## PXYLP1 (2-phosphoxylose phosphatase 1) in Homo sapiens [Q8TE99]

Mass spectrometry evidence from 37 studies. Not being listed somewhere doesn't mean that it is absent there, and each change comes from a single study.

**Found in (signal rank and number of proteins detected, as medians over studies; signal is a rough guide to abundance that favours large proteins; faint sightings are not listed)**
* NP/inner annulus fibrosus; #220 of 990 (1 study)
* inner annulus fibrosus; #230 of 970 (1 study)
* nucleus pulposus; #220 of 830 (1 study)
* outer annulus fibrosus; #570 of 1500 (1 study)
* foreskin fibroblasts; #3900 of 9000 (1 study)
* astrocytes; #3400 of 5600 (1 study)
* astrocytes (Homo sapiens with Severe acute respiratory syndrome coronavirus 2); #3400 of 5600 (1 study)
* astrocytes (Homo sapiens with Human immunodeficiency virus 1 with Severe acute respiratory syndrome coronavirus 2); #3500 of 5600 (1 study)
* induced pluripotent stem cells; #4600 of 8700 (2 studies, 4400 to 4800)
* MD55A3 cells; #4400 of 7700 (1 study)
* articular chondrocytes; #4200 of 7200 (1 study)
* BE(2)-C cells; #4300 of 7400 (1 study)
* D283 Med cells; #5000 of 9600 (1 study)
* fibroblasts; #4200 of 6800 (1 study)
* embryonic stem cells; #5100 of 9000 (1 study)
* MDA-MB-231 cells; #5300 of 9400 (1 study)
* embryoid bodies; #5200 of 9000 (1 study)
* fibroblasts (Homo sapiens with Human betaherpesvirus 5); #4700 of 6900 (1 study)
* NCI-H660 cells; #5800 of 9500 (1 study)
* iPSC-derived dopaminergic neurons; #5700 of 8800 (1 study)
* KYSE-270 cells; #5700 of 8300 (1 study)
* iPSC-derived cardiomyocytes; #7500 of 11000 (1 study)
* 1321N1 cells; #7500 of 11000 (1 study)

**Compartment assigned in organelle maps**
* golgi apparatus; HEK293 cells
* mitochondrion (UniProt gives Golgi); iNeurons

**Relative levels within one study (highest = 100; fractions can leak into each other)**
* SUM149PT cells 100, CAL-51 cells 73, T47D cells 57, HCC1143 cells 50, down to HCC1419 cells 31
* SUM185PE cells 100, HCC1599 cells 72, MDA-MB-468 cells 66, HCC2157 cells 62, down to MDA-MB-231 cells 48
* foreskin fibroblasts 100, embryonic stem cells 56, embryoid bodies 54
* PEER cells 100, DND-41 cells 99, HPB-ALL cells 97, CCRF-CEM cells 92, down to CCRF-SB cells 10

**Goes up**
* human GSC456 glioblastoma stem cells | YRDC knockdown vs control knockdown, both in high threonine medium | 1.3× (n=4)
* human HMC3 microglial cells | Torin2 (24 h) vs DMSO | 1.7× (n=3)
* proliferative early-passage human IMR90 lung fibroblasts | DMAG-17 (3 days) vs untreated | 1.8× (n=3)
* induced hepatocytes differentiated from human iPSCs in culture vs human induced pluripotent stem cells | induced hepatocytes vs iPSCs, both control | 1.6× (n=5)
* H9 human embryonic stem cells differentiating into induced neurons by NGN2 induction | day 1 vs day 0 of neuronal differentiation | 2.2× (n=2)
* H9 human embryonic stem cells differentiating into induced neurons by NGN2 induction | day 2 vs day 0 of neuronal differentiation | 2.2× (n=2)
* human iPSC-derived cells carrying doxycycline-inducible NGN2, cultured feeder-free | day 7 of neuronal induction vs undifferentiated iPSCs | 2.7× (n=3)
* human iPSC-derived cells carrying doxycycline-inducible NGN2, cultured feeder-free | day 14 of neuronal induction vs undifferentiated iPSCs | 3× (n=3)
* human iPSC-derived cardiomyocytes | day 60 vs day 5 of maturation, cTnC D65A mutant | 18× (n=3)
* human Ff-I01 iPSCs differentiated into hepatocyte-like cells in 2D culture | day 11 of differentiation vs day 0 iPSCs | 1.9× (n=3)
* human Ff-I01 iPSCs differentiated into hepatocyte-like cells in 2D culture | day 13 of differentiation vs day 0 iPSCs | 2.1× (n=3)
* human Ff-I01 iPSCs differentiated into hepatocyte-like cells in 2D culture | day 17 of differentiation vs day 0 iPSCs | 1.7× (n=2)
* early-stage non-small cell lung cancer tumours | large cell neuroendocrine carcinoma vs adenocarcinoma | 1.4× (n=10)
* human ReNcell neural stem cells differentiated into neurons | day 3 vs day 0 of neuronal induction, 2D culture | 2.1× (n=2)
* human ReNcell neural stem cells differentiated into neurons | day 8 vs day 0 of neuronal induction, 2D culture | 3.2× (n=2)
* human ReNcell neural stem cells differentiated into neurons | day 18 vs day 0 of neuronal induction, 2D culture | 4.5× (n=2)
* human ReNcell neural stem cells differentiated into neurons | day 3 vs day 0 of neuronal induction, 3D culture | 2× (n=2); this study has 2 more such comparisons

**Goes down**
* human A375 melanoma cells | riboflavin-deficient vs 1 µM riboflavin medium, 144 h | 1.9× (n=5)
* H9 human embryonic stem cells differentiating into induced neurons by NGN2 induction | day 8 vs day 0 of neuronal differentiation | 1.4× (n=2)
* H9 human embryonic stem cells differentiating into induced neurons by NGN2 induction | day 10 vs day 0 of neuronal differentiation | 1.9× (n=2)
* H9 human embryonic stem cells differentiating into induced neurons by NGN2 induction | day 12 vs day 0 of neuronal differentiation | 2× (n=2)
* human iPSC-derived endothelial cells vs human induced pluripotent stem cells | iPSC-derived endothelial cells (day 21) vs undifferentiated iPSCs | quantified only in iPSC (n=3)
* human induced pluripotent stem cells differentiated into keratinocytes in culture | passage 0 vs day 17 of differentiation | 1.8× (n=5)
* human induced pluripotent stem cell-derived retinal pigment epithelium monolayers | 12 h after enzymatic dissociation vs undissociated monolayer | 6.5× (n=3)
* human induced pluripotent stem cell-derived retinal pigment epithelium monolayers | 48 h after enzymatic dissociation vs undissociated monolayer | 5.8× (n=3)

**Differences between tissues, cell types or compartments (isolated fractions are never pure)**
* Homo sapiens A549 cells | late vs early endosomes, infected without amphotericin B | 2.9× lower (n=3)
* Homo sapiens | foreskin fibroblasts vs H9 embryonic stem cells | 1.8× higher (n=3)

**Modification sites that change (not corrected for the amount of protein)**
* T381 and/or S383 and/or S387 phosphorylation (Q8TE99): human HMEC-1 microvascular endothelial cells | calcium ionophore-derived EVs (30 min) vs PBS | 3.2× lower (n=3)
* Y375 and/or T381 and/or S383 phosphorylation (Q8TE99): human Jurkat T cells | activation for 6 h vs unstimulated | 1.6× lower (n=3)